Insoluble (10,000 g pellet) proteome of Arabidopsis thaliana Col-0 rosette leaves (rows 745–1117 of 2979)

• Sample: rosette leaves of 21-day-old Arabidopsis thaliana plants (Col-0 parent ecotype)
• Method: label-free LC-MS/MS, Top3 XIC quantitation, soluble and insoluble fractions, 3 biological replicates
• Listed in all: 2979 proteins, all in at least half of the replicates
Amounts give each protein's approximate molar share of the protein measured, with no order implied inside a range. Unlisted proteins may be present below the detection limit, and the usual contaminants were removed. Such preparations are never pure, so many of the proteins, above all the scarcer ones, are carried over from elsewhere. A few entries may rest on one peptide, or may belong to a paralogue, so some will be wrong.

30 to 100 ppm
• AAE7, Acetate/butyrate--CoA ligase AAE7, peroxisomal; usual location: peroxisome
• ABCE2, ABC transporter E family member 2; usual location: membrane
• accD, Acetyl-coenzyme A carboxylase carboxyl transferase subunit beta, chloroplastic; usual location: plastid and chloroplast
• ACP4, Acyl carrier protein 4, chloroplastic; usual location: plastid and chloroplast
• ACR12, ACT domain-containing protein ACR12; usual location: plastid and chloroplast
• ACT1, Actin-1; usual location: cytoplasm and cytoskeleton
• ADK1, Adenosine kinase 1
• AGP31, Non-classical arabinogalactan protein 31; usual location: secreted and cell wall
• AHA3, ATPase 3, plasma membrane-type; usual location: cell membrane
• AHB2, Anaerobic nitrite reductase AHB2; usual location: cytoplasm and nucleus
• AIG2B, Protein AIG2 B
• AIM1, Peroxisomal fatty acid beta-oxidation multifunctional protein AIM1; usual location: peroxisome
• AKHSDH2, Bifunctional aspartokinase/homoserine dehydrogenase 2, chloroplastic; usual location: plastid and chloroplast
• AKR2B, Ankyrin repeat domain-containing protein 2B; usual location: cytoplasm and nucleus
• ALB3, Inner membrane protein ALBINO3, chloroplastic; usual location: plastid and chloroplast
• ALDH12A1, Delta-1-pyrroline-5-carboxylate dehydrogenase 12A1, mitochondrial; usual location: mitochondrion
• ALDH2B4, Aldehyde dehydrogenase family 2 member B4, mitochondrial; usual location: mitochondrion
• ALDH3F1, Aldehyde dehydrogenase family 3 member F1
• ANN2, Annexin D2; usual location: cytoplasm and cytosol
• ANN4, Annexin D4
• APA1, Aspartic proteinase A1; usual location: vacuole
• APG, GDSL esterase/lipase APG; usual location: secreted
• ASP2, Aspartate aminotransferase, cytoplasmic isozyme 1; usual location: cytoplasm
• At1g06690, Uncharacterized oxidoreductase At1g06690, chloroplastic; usual location: plastid and chloroplast
• At1g08110, Lactoylglutathione lyase
• At1g08880, Probable histone H2AXa; usual location: nucleus and chromosome
• At1g24360, 3-oxoacyl-[acyl-carrier-protein] reductase, chloroplastic; usual location: plastid and chloroplast
• At1g29470, Probable methyltransferase PMT24; usual location: Golgi
• At1g29660, GDSL esterase/lipase At1g29660; usual location: secreted and extracellular space
• At1g36730, Probable eukaryotic translation initiation factor 5-1
• At1g60710, Probable aldo-keto reductase 4
• At1g61730, Probable transcription factor At1g61730
• At1g62640, Beta-ketoacyl-[acyl-carrier-protein] synthase III, chloroplastic; usual location: plastid and chloroplast
• At1g74260, Probable phosphoribosylformylglycinamidine synthase, chloroplastic/mitochondrial; usual location: plastid and chloroplast
• At1g75040, Pathogenesis-related protein 5; usual location: secreted and extracellular space
• At1g75280, Isoflavone reductase homolog P3; usual location: cytoplasm
• At2g02050, NADH dehydrogenase [ubiquinone] 1 beta subcomplex subunit 7; usual location: mitochondrion
• At2g20360, NADH dehydrogenase [ubiquinone] 1 alpha subcomplex subunit 9, mitochondrial; usual location: mitochondrion
• At2g21390, Coatomer subunit alpha-2; usual location: cytoplasm and Golgi
• At2g34460, Uncharacterized protein At2g34460, chloroplastic; usual location: plastid and chloroplast
• At2g35010, Thioredoxin O1, mitochondrial; usual location: mitochondrion
• At2g45640, Histone deacetylase complex subunit SAP18
• At3g12390, Nascent polypeptide-associated complex subunit alpha-like protein 1
• At3g13860, Chaperonin CPN60-like 2, mitochondrial; usual location: mitochondrion
• At3g23300, Probable methyltransferase PMT1; usual location: Golgi
• At3g28270, UPF0496 protein At3g28270; usual location: membrane
• At3g28300, UPF0496 protein At3g28300; usual location: membrane
• At3g49470, Nascent polypeptide-associated complex subunit alpha-like protein 2
• At3g58140, Phenylalanine--tRNA ligase, chloroplastic/mitochondrial; usual location: plastid and chloroplast
• At4g02580, NADH dehydrogenase [ubiquinone] flavoprotein 2, mitochondrial; usual location: mitochondrion
• At4g10320, Isoleucine--tRNA ligase, cytoplasmic; usual location: cytoplasm and cytosol
• At4g24830, Argininosuccinate synthase, chloroplastic; usual location: plastid and chloroplast
• At4g27700, Rhodanese-like domain-containing protein 14, chloroplastic; usual location: plastid and chloroplast
• At4g30620, Nucleoid-associated protein At4g30620, chloroplastic; usual location: plastid and chloroplast
• At4g39970, Haloacid dehalogenase-like hydrolase domain-containing protein At4g39970; usual location: plastid and chloroplast
• At5g05010, Coatomer subunit delta; usual location: cytoplasm and Golgi
• At5g06060, Tropinone reductase homolog At5g06060
• At5g08530, NADH dehydrogenase [ubiquinone] flavoprotein 1, mitochondrial; usual location: mitochondrion
• At5g13850, Nascent polypeptide-associated complex subunit alpha-like protein 3
• At5g35170, Adenylate kinase 5, chloroplastic; usual location: plastid and chloroplast
• At5g38830, Cysteine--tRNA ligase 2, cytoplasmic; usual location: cytoplasm and cytosol
• At5g47190, Large ribosomal subunit protein bL19cy; usual location: plastid and chloroplast
• At5g47840, Adenylate kinase 2, chloroplastic; usual location: plastid and chloroplast
• ATP1, Probable pterin-4-alpha-carbinolamine dehydratase, chloroplastic; usual location: plastid and chloroplast
• ATPC, ATP synthase subunit gamma, mitochondrial; usual location: mitochondrion
• ATTI3, Defensin-like protein 194; usual location: secreted
• BCCP1, Biotin carboxyl carrier protein of acetyl-CoA carboxylase 1, chloroplastic; usual location: plastid and chloroplast
• BETAA-AD, Beta-adaptin-like protein A; usual location: Golgi and cytoplasmic vesicle
• BIG5, Brefeldin A-inhibited guanine nucleotide-exchange protein 5; usual location: cytoplasm and cytosol
• BRO1, Vacuolar-sorting protein BRO1; usual location: cytoplasm and late endosome
• BRR2A, DExH-box ATP-dependent RNA helicase DExH12; usual location: nucleus
• BTF3, Basic transcription factor 3
• CAD7, Cinnamyl alcohol dehydrogenase 7
• CAO, Signal recognition particle 43 kDa protein, chloroplastic; usual location: plastid and chloroplast
• CARA, Carbamoyl phosphate synthase small chain, chloroplastic; usual location: plastid and chloroplast
• CBR2, NADH-cytochrome b5 reductase-like protein; usual location: mitochondrion
• CBSX3, CBS domain-containing protein CBSX3, mitochondrial; usual location: mitochondrion
• CCOAOMT1, Caffeoyl-CoA O-methyltransferase 1
• CCT2, T-complex protein 1 subunit beta; usual location: cytoplasm
• CCT3, T-complex protein 1 subunit gamma; usual location: cytoplasm
• CCT4, T-complex protein 1 subunit delta; usual location: cytoplasm
• CCT5, T-complex protein 1 subunit epsilon; usual location: cytoplasm
• CCT7, T-complex protein 1 subunit eta; usual location: cytoplasm
• CCT8, T-complex protein 1 subunit theta; usual location: cytoplasm
• CDC48A, Cell division control protein 48 homolog A; usual location: nucleus and cytoplasm
• CDC5, Cell division cycle 5-like protein; usual location: nucleus
• CEQORH, Chloroplast envelope quinone oxidoreductase homolog; usual location: plastid and chloroplast
• CHC1, Clathrin heavy chain 1; usual location: cytoplasmic vesicle membrane and membrane
• CHC2, Clathrin heavy chain 2; usual location: cytoplasmic vesicle membrane and membrane
• CHUP1, Protein CHUP1, chloroplastic; usual location: plastid and chloroplast
• CLC2, Clathrin light chain 2; usual location: cell membrane and cytoplasmic vesicle membrane
• CLPC2, Chaperone protein ClpC2, chloroplastic; usual location: plastid and chloroplast
• clpP1, Chloroplastic ATP-dependent Clp protease proteolytic subunit 1; usual location: plastid and chloroplast
• CLPP2, ATP-dependent Clp protease proteolytic subunit 2, mitochondrial; usual location: mitochondrion
• CLPP3, ATP-dependent Clp protease proteolytic subunit 3, chloroplastic; usual location: plastid and chloroplast
• COBL7, COBRA-like protein 7; usual location: cell membrane
• COR15A, Protein COLD-REGULATED 15A, chloroplastic; usual location: plastid and chloroplast
• CPN60B2, Chaperonin 60 subunit beta 2, chloroplastic; usual location: plastid and chloroplast
• CPP1, Protein CHAPERONE-LIKE PROTEIN OF POR1, chloroplastic; usual location: mitochondrion and plastid
• CRT2, Calreticulin-2; usual location: endoplasmic reticulum
• CRWN1, Protein CROWDED NUCLEI 1; usual location: nucleus and nucleoplasm
• CSD1, Superoxide dismutase [Cu-Zn] 1; usual location: cytoplasm and cytosol
• CSP2, Cold shock protein 2; usual location: cytoplasm and nucleus
• CYP21-3, Peptidyl-prolyl cis-trans isomerase CYP21-3, mitochondrial; usual location: mitochondrion
• CYP21-4, Peptidyl-prolyl cis-trans isomerase CYP21-4; usual location: membrane
• CYP79F1, Dihomomethionine N-hydroxylase; usual location: endoplasmic reticulum
• CYS6, Cysteine proteinase inhibitor 6; usual location: secreted
• CYTB5-C, Cytochrome B5 isoform C; usual location: endoplasmic reticulum
• CYTB5-D, Cytochrome B5 isoform D; usual location: endoplasmic reticulum
• DEGP1, Protease Do-like 1, chloroplastic; usual location: plastid and chloroplast
• DEGP2, Protease Do-like 2, chloroplastic; usual location: plastid and chloroplast
• DHQS, 3-dehydroquinate synthase, chloroplastic; usual location: plastid and chloroplast
• DHS2, Phospho-2-dehydro-3-deoxyheptonate aldolase 2, chloroplastic; usual location: plastid and chloroplast
• DLD, D-lactate dehydrogenase [cytochrome], mitochondrial; usual location: mitochondrion
• E1 ALPHA, Pyruvate dehydrogenase E1 component subunit alpha-1, mitochondrial; usual location: mitochondrion
• EIF4A1, Eukaryotic initiation factor 4A-1; usual location: cytoplasm
• EMB1467, NADH dehydrogenase [ubiquinone] iron-sulfur protein 1, mitochondrial; usual location: mitochondrion
• EMB2247, Valine--tRNA ligase, chloroplastic/mitochondrial 2; usual location: plastid and chloroplast
• EMB3003, Dihydrolipoyllysine-residue acetyltransferase component 5 of pyruvate dehydrogenase complex, chloroplastic; usual location: plastid and chloroplast
• ERD3, Probable methyltransferase PMT21; usual location: endoplasmic reticulum
• FAD7, sn-2 acyl-lipid omega-3 desaturase (ferredoxin), chloroplastic; usual location: plastid and chloroplast
• FKBP12, Peptidyl-prolyl cis-trans isomerase FKBP12; usual location: cytoplasm
• FKBP15-2, Peptidyl-prolyl cis-trans isomerase FKBP15-2; usual location: endoplasmic reticulum
• FKBP16-4, Peptidyl-prolyl cis-trans isomerase FKBP16-4, chloroplastic; usual location: plastid and chloroplast
• FKBP62, Peptidyl-prolyl cis-trans isomerase FKBP62; usual location: cytoplasm and nucleus
• FLA1, Fasciclin-like arabinogalactan protein 1; usual location: secreted and extracellular space
• FLA8, Fasciclin-like arabinogalactan protein 8; usual location: cell membrane
• FMT, Clustered mitochondria protein; usual location: cytoplasm
• FOLD2, Bifunctional protein FolD 2
• FQR1, NAD(P)H dehydrogenase (quinone) FQR1; usual location: cell membrane
• FRL5, FRIGIDA-like protein 5
• FSD3, Superoxide dismutase [Fe] 3, chloroplastic; usual location: plastid and chloroplast
• FTSH11, ATP-dependent zinc metalloprotease FTSH 11, chloroplastic/mitochondrial; usual location: mitochondrion and plastid
• GAMMACA2, Gamma carbonic anhydrase 2, mitochondrial; usual location: mitochondrion
• GAPA2, Glyceraldehyde-3-phosphate dehydrogenase GAPA2, chloroplastic; usual location: plastid and chloroplast
• GASA4, Gibberellin-regulated protein 4; usual location: secreted
• GATA, Glutamyl-tRNA(Gln) amidotransferase subunit A, chloroplastic/mitochondrial; usual location: mitochondrion and plastid
• GATB, Glutamyl-tRNA(Gln) amidotransferase subunit B, chloroplastic/mitochondrial; usual location: mitochondrion and plastid
• GC6, Golgin candidate 6; usual location: Golgi
• GDH1, Glycine cleavage system H protein 1, mitochondrial; usual location: mitochondrion
• GEBPL, GLABROUS1 enhancer-binding protein-like; usual location: nucleus
• GGPPS1, Heterodimeric geranylgeranyl pyrophosphate synthase large subunit 1, chloroplastic; usual location: plastid and chloroplast
• GLB1, Nitrogen regulatory protein P-II homolog; usual location: plastid and chloroplast
• GLUTRBP, Glutamyl-tRNA reductase-binding protein, chloroplastic; usual location: plastid and chloroplast
• GLYR2, Glyoxylate/succinic semialdehyde reductase 2, chloroplastic; usual location: plastid and chloroplast
• GPX2, Probable glutathione peroxidase 2; usual location: cytoplasm and cytosol
• GRF4, 14-3-3-like protein GF14 phi; usual location: nucleus and cytoplasm
• GRF8, 14-3-3-like protein G-BOX factor 14 kappa; usual location: nucleus and cytoplasm
• GRXS12, Monothiol glutaredoxin-S12, chloroplastic; usual location: plastid and chloroplast
• GRXS14, Monothiol glutaredoxin-S14, chloroplastic; usual location: plastid and chloroplast
• GSTL2, Glutathione S-transferase L2, chloroplastic; usual location: plastid and chloroplast
• GSTU17, Glutathione S-transferase U17; usual location: cytoplasm and cytosol
• GYRA, DNA gyrase subunit A, chloroplastic/mitochondrial; usual location: plastid and chloroplast
• HINT1, Adenylylsulfatase HINT1; usual location: peroxisome and plastid
• HIR4, Hypersensitive-induced response protein 4; usual location: cell membrane
• HISN4, Imidazole glycerol phosphate synthase hisHF, chloroplastic; usual location: plastid and chloroplast
• HP30-1, Chloroplastic import inner membrane translocase subunit HP30-1; usual location: plastid and chloroplast
• HS1, Stress-response A/B barrel domain-containing protein HS1
• HSP70-10, Heat shock 70 kDa protein 10, mitochondrial; usual location: mitochondrion
• HSP70-17, Heat shock 70 kDa protein 17; usual location: endoplasmic reticulum
• IMDH1, 3-isopropylmalate dehydrogenase 1, chloroplastic; usual location: plastid and chloroplast
• IMPA2, Importin subunit alpha-2; usual location: nucleus
• IMPL1, Phosphatase IMPL1, chloroplastic; usual location: plastid and chloroplast
• IQM3, IQ domain-containing protein IQM3; usual location: cytoplasm and nucleus
• ISE2, DExH-box ATP-dependent RNA helicase DExH15 chloroplastic; usual location: plastid and chloroplast
• ISPF, 2-C-methyl-D-erythritol 2,4-cyclodiphosphate synthase, chloroplastic; usual location: plastid and chloroplast
• ISPH, 4-hydroxy-3-methylbut-2-enyl diphosphate reductase, chloroplastic; usual location: plastid and chloroplast
• KLCR1, Protein KINESIN LIGHT CHAIN-RELATED 1; usual location: cytoplasm and cytoskeleton
• KPNB1, Importin subunit beta-1; usual location: cytoplasm and nucleus
• LACS4, Long chain acyl-CoA synthetase 4
• LHCA6, Photosystem I chlorophyll a/b-binding protein 6, chloroplastic; usual location: plastid and chloroplast
• LIL3.1, Light-harvesting complex-like protein 3 isotype 1, chloroplastic; usual location: plastid and chloroplast
• LIL3.2, Light-harvesting complex-like protein 3 isotype 2, chloroplastic; usual location: plastid and chloroplast
• LIR1, Light-regulated protein 1, chloroplastic; usual location: plastid and chloroplast
• LPD2, Dihydrolipoyl dehydrogenase 2, chloroplastic; usual location: plastid and chloroplast
• LTP2, Non-specific lipid-transfer protein 2
• MES2, Methylesterase 2
• Mge2, GrpE protein homolog 2, mitochondrial; usual location: mitochondrion
• MS2, 5-methyltetrahydropteroyltriglutamate--homocysteine methyltransferase 2; usual location: cytoplasm and cytosol
• MTHFR2, Methylenetetrahydrofolate reductase (NADH) 2
• NAD-ME1, NAD-dependent malic enzyme 1, mitochondrial; usual location: mitochondrion
• NADP-ME2, NADP-dependent malic enzyme 2; usual location: cytoplasm
• ndhI, NAD(P)H-quinone oxidoreductase subunit I, chloroplastic; usual location: plastid and chloroplast
• ndhS, NAD(P)H-quinone oxidoreductase subunit S, chloroplastic; usual location: plastid and chloroplast
• NDPK2, Nucleoside diphosphate kinase II, chloroplastic; usual location: plastid and chloroplast
• NOP5-1, Probable nucleolar protein 5-1; usual location: nucleus and nucleolus
• NRP1, Nodulin-related protein 1
• NRS/ER, Bifunctional dTDP-4-dehydrorhamnose 3,5-epimerase/dTDP-4-dehydrorhamnose reductase
• NTF2B, Nuclear transport factor 2B; usual location: cytoplasm and nucleus
• OHP2, Light-harvesting complex-like protein OHP2, chloroplastic; usual location: plastid and chloroplast
• OOP, Organellar oligopeptidase A, chloroplastic/mitochondrial; usual location: mitochondrion and plastid
• OST48, Dolichyl-diphosphooligosaccharide--protein glycosyltransferase 48 kDa subunit; usual location: endoplasmic reticulum
• OTC, Ornithine transcarbamylase, chloroplastic; usual location: plastid and chloroplast
• P80828, 54 kDa cell wall protein; usual location: secreted and cell wall
• PAB4, Polyadenylate-binding protein 4; usual location: cytoplasm and nucleus
• PAC1, Proteasome subunit alpha type-4-A; usual location: cytoplasm and nucleus
• PAG1, Proteasome subunit alpha type-3; usual location: cytoplasm and nucleus
• PAP1, Probable plastid-lipid-associated protein 1, chloroplastic; usual location: plastid and chloroplast
• PAP12, Probable plastid-lipid-associated protein 12, chloroplastic; usual location: plastid and chloroplast
• PAP3, Probable plastid-lipid-associated protein 3, chloroplastic; usual location: plastid and chloroplast
• PATROL1, Protein unc-13 homolog; usual location: cytoplasm and cell membrane
• PDF1B, Peptide deformylase 1B, chloroplastic/mitochondrial; usual location: plastid and chloroplast
• PDIL1-4, Protein disulfide isomerase-like 1-4; usual location: endoplasmic reticulum and Golgi
• PDS, 15-cis-phytoene desaturase, chloroplastic/chromoplastic; usual location: plastid and chloroplast
• PETE, Plastocyanin minor isoform, chloroplastic; usual location: plastid and chloroplast
• PEX11D, Peroxisomal membrane protein 11D; usual location: peroxisome
• PFP-ALPHA1, Pyrophosphate--fructose 6-phosphate 1-phosphotransferase subunit alpha 1; usual location: cytoplasm
• PFP-BETA2, Pyrophosphate--fructose 6-phosphate 1-phosphotransferase subunit beta 2; usual location: cytoplasm
• PGD1, 6-phosphogluconate dehydrogenase, decarboxylating 1, chloroplastic; usual location: plastid and chloroplast
• PGD2, 6-phosphogluconate dehydrogenase, decarboxylating 2; usual location: cytoplasm and cytosol
• PGDH1, D-3-phosphoglycerate dehydrogenase 1, chloroplastic; usual location: plastid and chloroplast
• PGIC, Glucose-6-phosphate isomerase, cytosolic; usual location: cytoplasm
• PGR5, Protein PROTON GRADIENT REGULATION 5, chloroplastic; usual location: plastid and chloroplast
• PHOT1, Phototropin-1; usual location: cell membrane and cytoplasm
• PHOT2, Phototropin-2; usual location: cell membrane
• PIP1-2, Aquaporin PIP1-2; usual location: cell membrane
• PKP1, Plastidial pyruvate kinase 1, chloroplastic; usual location: plastid and chloroplast
• PKP2, Plastidial pyruvate kinase 2; usual location: plastid and chloroplast
• PLDDELTA, Phospholipase D delta; usual location: cell membrane
• PLGG1, Plastidal glycolate/glycerate translocator 1, chloroplastic; usual location: plastid and chloroplast
• PMD2, Peroxisomal and mitochondrial division factor 2; usual location: mitochondrion
• PMM, Phosphomannomutase; usual location: cytoplasm
• PNSB3, Photosynthetic NDH subunit of subcomplex B 3, chloroplastic; usual location: plastid and chloroplast
• PNSL1, Photosynthetic NDH subunit of lumenal location 1, chloroplastic; usual location: plastid and chloroplast
• PNSL2, Photosynthetic NDH subunit of lumenal location 2, chloroplastic; usual location: plastid and chloroplast
• PNSL4, Photosynthetic NDH subunit of lumenal location 4, chloroplastic; usual location: plastid and chloroplast
• PPC1, Phosphoenolpyruvate carboxylase 1; usual location: cytoplasm
• PPD3, PsbP domain-containing protein 3, chloroplastic; usual location: plastid and chloroplast
• PPD6, PsbP domain-containing protein 6, chloroplastic; usual location: plastid and chloroplast
• PRF1, Profilin-1; usual location: cytoplasm and cytoskeleton
• PRP8A, Pre-mRNA-processing-splicing factor 8A; usual location: nucleus
• PSA3, Photosystem I assembly factor PSA3, chloroplastic; usual location: plastid and chloroplast
• PVA13, Vesicle-associated protein 1-3; usual location: endoplasmic reticulum
• PYG7, Tetratricopeptide repeat domain-containing protein PYG7, chloroplastic; usual location: plastid and chloroplast
• PYRB, Aspartate carbamoyltransferase, chloroplastic; usual location: plastid and chloroplast
• RABD2B, Ras-related protein RABD2b; usual location: Golgi
• RAF1.1, Rubisco accumulation factor 1.1, chloroplastic; usual location: plastid and chloroplast
• RBG2, Glycine-rich RNA-binding protein 2, mitochondrial; usual location: mitochondrion and secreted
• RBP45B, Polyadenylate-binding protein RBP45B; usual location: nucleus
• RBP45C, Polyadenylate-binding protein RBP45C; usual location: nucleus
• RCCR, Red chlorophyll catabolite reductase, chloroplastic; usual location: plastid and chloroplast
• RD29A, Low-temperature-induced 78 kDa protein; usual location: cytoplasm
• RER4, Protein RETICULATA-RELATED 4, chloroplastic; usual location: plastid and chloroplast
• RGGB, RGG repeats nuclear RNA binding protein B; usual location: nucleus and cytoplasm
• RGP2, UDP-arabinopyranose mutase 2; usual location: cytoplasm and cytosol
• RH26, DEAD-box ATP-dependent RNA helicase 26
• RHD3, Protein ROOT HAIR DEFECTIVE 3; usual location: endoplasmic reticulum and Golgi
• RLK902, Probable inactive receptor kinase RLK902; usual location: cell membrane
• RNJ, Ribonuclease J; usual location: plastid and chloroplast
• RNU1, U1 small nuclear ribonucleoprotein 70 kDa; usual location: nucleus and nucleoplasm
• RPL12C, Large ribosomal subunit protein uL11x
• RPL13AB, Large ribosomal subunit protein uL13y
• RPL13D, Large ribosomal subunit protein eL13x
• RPL17A, Large ribosomal subunit protein uL22z
• RPL22B, Large ribosomal subunit protein eL22z
• RPL28C, Large ribosomal subunit protein eL28y
• RPL34A, Large ribosomal subunit protein eL34z
• RPL35, Large ribosomal subunit protein bL35c; usual location: plastid and chloroplast
• RPL38A, Large ribosomal subunit protein eL38z/eL38y
• RPL39A, Large ribosomal subunit protein eL39z/eL39x
• RPL5A, Large ribosomal subunit protein uL18z; usual location: cytoplasm and nucleus
• RPL5B, Large ribosomal subunit protein uL18y; usual location: cytoplasm and nucleus
• RPN10, 26S proteasome non-ATPase regulatory subunit 4 homolog
• RPN11, 26S proteasome non-ATPase regulatory subunit 14 homolog
• RPN12A, 26S proteasome non-ATPase regulatory subunit 8 homolog A
• RPN2A, 26S proteasome non-ATPase regulatory subunit 1 homolog A
• RPN6, 26S proteasome non-ATPase regulatory subunit 11 homolog
• RPN7, 26S proteasome non-ATPase regulatory subunit 6 homolog
• RPP0B, Large ribosomal subunit protein uL10y
• RPP1A, Large ribosomal subunit protein P1w
• RPP2A, Large ribosomal subunit protein P2z
• RPS12C, Small ribosomal subunit protein eS12y
• RPS13A, Small ribosomal subunit protein uS15z
• RPS13B, Small ribosomal subunit protein uS15y
• RPS24A, Small ribosomal subunit protein eS24z
• RPS25B, Small ribosomal subunit protein eS25y
• RPS25E, Small ribosomal subunit protein eS25w
• RPS27B, Small ribosomal subunit protein eS27y
• RPS28A, Small ribosomal subunit protein eS28z/eS28y
• RPS28C, Small ribosomal subunit protein eS28x; usual location: cytoplasm
• RPS3A, Small ribosomal subunit protein uS3z
• RPS3AB, Small ribosomal subunit protein eS1y; usual location: cytoplasm
• RPS3B, Small ribosomal subunit protein uS3y
• RPT1A, 26S proteasome regulatory subunit 7 homolog A; usual location: cytoplasm and nucleus
• RPT2B, 26S proteasome regulatory subunit 4 homolog B; usual location: cytoplasm and nucleus
• RSZ22A, Serine/arginine-rich splicing factor RSZ22A; usual location: nucleus
• SAHH2, Adenosylhomocysteinase 2
• SAL1, 3'(2'),5'-bisphosphate nucleotidase 1
• SAM2, S-adenosylmethionine synthase 2; usual location: cytoplasm
• SBT1.4, Subtilisin-like protease SBT1.4; usual location: secreted
• SCL30A, Serine/arginine-rich SC35-like splicing factor SCL30A; usual location: nucleus
• SDH1-1, Succinate dehydrogenase [ubiquinone] flavoprotein subunit 1, mitochondrial; usual location: mitochondrion
• SECA1, Protein translocase subunit SECA1, chloroplastic; usual location: plastid and chloroplast
• SFR2, Galactolipid galactosyltransferase SFR2, chloroplastic; usual location: plastid and chloroplast
• SHM3, Serine hydroxymethyltransferase 3, chloroplastic; usual location: plastid and chloroplast
• SOQ1, Protein SUPPRESSOR OF QUENCHING 1, chloroplastic; usual location: plastid and chloroplast
• SPDSYN1, Spermidine synthase 1
• SPP, Stromal processing peptidase, chloroplastic; usual location: plastid and chloroplast
• SPP2, Probable sucrose-phosphatase 2
• SRP-54C, Signal recognition particle subunit SRP54 3; usual location: cytoplasm and endoplasmic reticulum
• SS1, Starch synthase 1, chloroplastic/amyloplastic; usual location: plastid and chloroplast
• STP1, Sugar transport protein 1; usual location: cell membrane
• STR1, Thiosulfate/3-mercaptopyruvate sulfurtransferase 1, mitochondrial; usual location: mitochondrion
• STR16, Thiosulfate sulfurtransferase 16, chloroplastic; usual location: plastid and chloroplast
• SUFE1, SufE-like protein 1, chloroplastic/mitochondrial; usual location: plastid and chloroplast
• SUR1, S-alkyl-thiohydroximate lyase SUR1
• SYP22, Syntaxin-22; usual location: prevacuolar compartment membrane and vacuole
• SYP71, Syntaxin-71; usual location: membrane
• TIC40, Protein TIC 40, chloroplastic; usual location: plastid and chloroplast
• TIC55, Protein TIC 55, chloroplastic; usual location: plastid and chloroplast
• TIF4A-2, Eukaryotic initiation factor 4A-2; usual location: cytoplasm
• TIL, Temperature-induced lipocalin-1; usual location: cell membrane and cytoplasm
• TSB1, Tryptophan synthase beta chain 1, chloroplastic; usual location: plastid and chloroplast
• TSN1, Ribonuclease TUDOR 1; usual location: cytoplasm and cytoplasmic granule
• TSN2, Ribonuclease TUDOR 2; usual location: cytoplasm and perinuclear region
• TUBA2, Tubulin alpha-2 chain; usual location: cytoplasm and cytoskeleton
• TUBA6, Tubulin alpha-6 chain; usual location: cytoplasm and cytoskeleton
• TUBB5, Tubulin beta-5 chain; usual location: cytoplasm and cytoskeleton
• TUBB6, Tubulin beta-6 chain; usual location: cytoplasm and cytoskeleton
• U2AF65A, Splicing factor U2af large subunit A; usual location: nucleus
• UAH, Ureidoglycolate hydrolase; usual location: endoplasmic reticulum
• UBC4, Ubiquitin-conjugating enzyme E2 4
• UGD2, UDP-glucose 6-dehydrogenase 2
• UGD3, UDP-glucose 6-dehydrogenase 3
• UP3, Stress-response A/B barrel domain-containing protein UP3; usual location: peroxisome
• VCS, Enhancer of mRNA-decapping protein 4; usual location: cytoplasm and p-body
• VDE1, Violaxanthin de-epoxidase, chloroplastic; usual location: plastid and chloroplast
• VHA-H, V-type proton ATPase subunit H; usual location: vacuole
• XCP2, Cysteine protease XCP2; usual location: vacuole and cell membrane
• XTH6, Probable xyloglucan endotransglucosylase/hydrolase protein 6; usual location: secreted and cell wall
• XYL1, Alpha-xylosidase 1; usual location: secreted and cell wall
• XYLA, Xylose isomerase
• ZEP, Zeaxanthin epoxidase, chloroplastic; usual location: plastid and chloroplast

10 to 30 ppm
• ASNAP2, Alpha-soluble NSF attachment protein 2; usual location: membrane
• At1g78820, EP1-like glycoprotein 1; usual location: secreted and cell wall
• At1g80270, Pentatricopeptide repeat-containing protein At1g80270, mitochondrial; usual location: mitochondrion
• At2g05830, Methylthioribose-1-phosphate isomerase; usual location: cytoplasm and nucleus
• At3g02760, Histidine--tRNA ligase, cytoplasmic; usual location: cytoplasm and cytosol
• At3g59020, Importin beta-like SAD2 homolog; usual location: cytoplasm and nucleus
• AVPL1, Pyrophosphate-energized membrane proton pump 2; usual location: Golgi
• BCAT3, Branched-chain-amino-acid aminotransferase 3, chloroplastic; usual location: plastid and chloroplast
• CBR1, NADH--cytochrome b5 reductase 1; usual location: mitochondrion
• CIB22, NADH dehydrogenase [ubiquinone] 1 beta subcomplex subunit 9; usual location: mitochondrion
• CYP83A1, Cytochrome P450 83A1; usual location: endoplasmic reticulum
• CYP84A1, Cytochrome P450 84A1; usual location: membrane
• EMB3004, Bifunctional 3-dehydroquinate dehydratase/shikimate dehydrogenase, chloroplastic; usual location: plastid and chloroplast
• FRO1, NADH dehydrogenase [ubiquinone] iron-sulfur protein 4, mitochondrial; usual location: mitochondrion
• G6PD5, Glucose-6-phosphate 1-dehydrogenase 5, cytoplasmic; usual location: cytoplasm and cytosol
• GDPDL3, Glycerophosphodiester phosphodiesterase GDPDL3; usual location: cell membrane
• GSH2, Glutathione synthetase, chloroplastic; usual location: plastid and chloroplast
• HIR1, Hypersensitive-induced response protein 1; usual location: cell membrane
• HISN1B, ATP phosphoribosyltransferase 2, chloroplastic; usual location: plastid and chloroplast
• HSP90-2, Heat shock protein 90-2; usual location: cytoplasm
• LRX3, Leucine-rich repeat extensin-like protein 3; usual location: secreted and cell wall
• MAM3, Methylthioalkylmalate synthase 3, chloroplastic; usual location: plastid and chloroplast
• ndhE, NAD(P)H-quinone oxidoreductase subunit 4L, chloroplastic; usual location: plastid and chloroplast
• OVA3, Glutamate--tRNA ligase, chloroplastic/mitochondrial; usual location: plastid and chloroplast
• PAP13, Probable plastid-lipid-associated protein 13, chloroplastic; usual location: plastid and chloroplast
• PIP1-5, Probable aquaporin PIP1-5; usual location: cell membrane
• PIP1.4, Probable aquaporin PIP1-4; usual location: cell membrane
• POP2, Gamma-aminobutyrate transaminase POP2, mitochondrial; usual location: mitochondrion
• PPA1, Soluble inorganic pyrophosphatase 1; usual location: cytoplasm
• RH38, DEAD-box ATP-dependent RNA helicase 38; usual location: cytoplasm and nucleus
• RPL14A, Large ribosomal subunit protein eL14z
• RPL28, Large ribosomal subunit protein bL28c; usual location: plastid and chloroplast
• rpoB, DNA-directed RNA polymerase subunit beta; usual location: plastid and chloroplast
• rps11, Small ribosomal subunit protein uS11c; usual location: plastid and chloroplast
• RPS16C, Small ribosomal subunit protein uS9x; usual location: cytoplasm
• RPS5B, Small ribosomal subunit protein uS7y
• RPS7C, Small ribosomal subunit protein eS7x
• RSZ22, Serine/arginine-rich splicing factor RSZ22; usual location: nucleus and nucleolus
• SBT1.7, Subtilisin-like protease SBT1.7; usual location: secreted and cell wall
• U2A', U2 small nuclear ribonucleoprotein A'; usual location: nucleus